**Epimerase domain-containing protein (LOC100789070) in Glycine max**

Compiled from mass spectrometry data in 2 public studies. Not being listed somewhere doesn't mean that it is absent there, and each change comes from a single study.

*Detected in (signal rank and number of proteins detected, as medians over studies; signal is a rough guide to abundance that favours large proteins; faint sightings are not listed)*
• leaf; no. 890 of 7200 (1 study)
• root; no. 3500 of 5500 (1 study)

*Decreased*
• flooding (2 days) vs non-flooded, in wild type — roots including hypocotyl of 4-day-old soybean seedlings, cultivar Enrei — 2.3-fold (n=3)